Title: LGR6 Leucine-rich repeat-containing G-protein coupled receptor 6, Homo sapiens

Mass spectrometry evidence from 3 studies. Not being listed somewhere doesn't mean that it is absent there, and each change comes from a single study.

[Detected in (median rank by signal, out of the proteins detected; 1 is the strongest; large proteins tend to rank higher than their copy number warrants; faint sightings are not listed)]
* sputum; rank 580 of 1800 (1 study)

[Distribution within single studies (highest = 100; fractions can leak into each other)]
* ALL-PO cells 100, TMD5 cells 73, SUP-B15 cells 71, SEM cells 62, down to MOLT-14 cells 12

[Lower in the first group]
* influenza A virus infection (18 h) vs mock — human A549 cells — quantified only in mock (n=3)